Rattus norvegicus Gbe1, 1,4-alpha-glucan branching enzyme

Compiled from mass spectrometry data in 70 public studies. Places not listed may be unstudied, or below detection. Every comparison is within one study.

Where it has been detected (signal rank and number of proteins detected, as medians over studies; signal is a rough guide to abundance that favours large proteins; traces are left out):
  liver  #210 of 3500 (9 studies, middle half 73 to 280)
  primary hepatocytes  #210 of 2200 (1 study)
  cerebellar white matter  #530 of 4900 (1 study)
  cerebellum molecular layer  #680 of 5100 (1 study)
  left ventricle  #770 of 5400 (1 study)
  liver microtissues  #320 of 880 (1 study)
  left atrium  #830 of 5600 (1 study)
  heart  #760 of 4200 (9 studies, middle half 520 to 840)
  right atrium  #890 of 5700 (1 study)
  PC12 cells  #730 of 3700 (2 studies, 300 to 1200)
  right ventricle  #910 of 5300 (1 study)
  skeletal muscle  #750 of 3400 (1 study)
  cultured neuronal cells  #1000 of 6300 (1 study)
  plantaris muscle  #430 of 1100 (1 study)
  frontal cortex  #1000 of 5800 (2 studies, 280 to 1800)
  tibialis anterior muscle  #340 of 640 (1 study)
  lung  #1300 of 7600 (2 studies, 1100 to 1400)
  kidney  #1200 of 6200 (4 studies, 710 to 1500)
  spinal cord  #1500 of 6700 (2 studies, 840 to 2100)
  trigeminal ganglion  #1300 of 4800 (1 study)
  heart left ventricle  #1100 of 3300 (3 studies, 900 to 1400)
  NR8383 cells  #1500 of 6000 (1 study)
  cardiomyocyte-neuron co-culture  #1000 of 2500 (1 study)
  brain  #1300 of 3900 (3 studies, 1300 to 2400)
  neurointermediate lobe of pituitary  #1900 of 7400 (2 studies, 1700 to 2000)
  visual cortex  #980 of 1900 (1 study)
  submandibular gland  #1600 of 4700 (1 study)
  hippocampus  #1600 of 4600 (8 studies, middle half 1600 to 2100)
  primitive heart tube  #2100 of 7100 (1 study)
  cardiomyocytes  #1500 of 3500 (2 studies, 1200 to 1700)
  kidney tubules  #2000 of 5900 (1 study)
  neocortex  #1600 of 3300 (1 study)
  medial amygdala  #2000 of 4500 (1 study)
  ovary  #1500 of 2400 (1 study)
  cochlea  #1400 of 2000 (1 study)
  nucleus accumbens  #2400 of 5900 (2 studies, 2300 to 2600)
  testis  #2100 of 4400 (2 studies, 2000 to 2200)
  medial prefrontal cortex  #2200 of 4500 (1 study)
  INS-1E cells  #3400 of 10000 (1 study)
  cardiac fibroblasts  #1800 of 2800 (1 study)
  cortical neurons  #2400 of 4700 (1 study)
  glomerulus  #2800 of 6200 (1 study)
  heart primordium  #3200 of 7200 (1 study)
  thymus  #2500 of 3800 (1 study)
  cerebral cortex  #2700 of 3900 (1 study)
  bone marrow mesenchymal stromal cells  #4900 of 7300 (1 study)

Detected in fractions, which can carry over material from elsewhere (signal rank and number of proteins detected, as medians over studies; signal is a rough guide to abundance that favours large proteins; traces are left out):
  primary hepatocytes, culture medium  #200 of 720 (1 study)
  cultured neuronal cells, culture medium  #620 of 2900 (1 study)
  liver, microsomes  #1300 of 5400 (1 study)
  INS-1E cells, cytoplasm  #1700 of 6800 (1 study)

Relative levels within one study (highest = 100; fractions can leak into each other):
  skeletal muscle 100, kidney 54, lung 43, testis 25
  angiotumoroids 100, microvascular fragment spheroids 37, tumor cell spheroids 37
  fractions of INS-1E cells: cytoplasm 100, whole 35, membranes 14, nucleus 5

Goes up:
  angiotumoroid (tumor cells plus microvascular fragments) vs tumor cell spheroid, in angiotumoroids of primary rat breast tumor cells co-cultured with adipose-derived microvascular fragments in low-attachment culture vs spheroids of primary rat breast tumor cells grown in low-attachment culture: 2.7× (n=4)
  angiotumoroid (tumor cells plus microvascular fragments) vs microvascular fragment spheroid, in angiotumoroids of primary rat breast tumor cells co-cultured with adipose-derived microvascular fragments in low-attachment culture vs spheroids of rat adipose-derived microvascular fragments grown in low-attachment culture: 2.7× (n=4)
  3 days of differentiation vs undifferentiated myoblasts, in membrane-enriched fraction of rat L6 myoblast cell line differentiated into myotubes: 1.9× (n=3)
  7-day myotubes vs undifferentiated myoblasts, in membrane-enriched fraction of rat L6 myoblast cell line differentiated into myotubes: 3.4× (n=3)

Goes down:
  bile acid diet (1% w/w, 10 days) vs control diet, in colonic epithelial cells isolated from male Wistar Munich rats: 1.3× (n=5)
  Tbx18 transduction vs GFP transduction, in neonatal rat ventricular myocytes in culture: 1.8× (n=5)

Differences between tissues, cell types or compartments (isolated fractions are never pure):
  brain vs liver, in Rattus norvegicus: 6.6× lower (n=3)
  cardiac fibroblasts vs cardiomyocytes, in Rattus norvegicus: 2.5× lower (n=3)
  cytoplasm vs total lysate, in Rattus norvegicus INS-1E cells: 2.1× higher (n=3)
  membrane fraction vs total lysate, in Rattus norvegicus INS-1E cells: 3.1× lower (n=3)
  nucleus vs total lysate, in Rattus norvegicus INS-1E cells: 8.1× lower (n=3)
  kidney vs liver, in Rattus norvegicus: 5.8× lower (n=3)
  leg muscle vs kidney, in Rattus norvegicus: 2× higher (n=4)
  testis vs kidney, in Rattus norvegicus: 2.2× lower (n=4)
  testis vs liver, in Rattus norvegicus: 7.8× lower (n=3)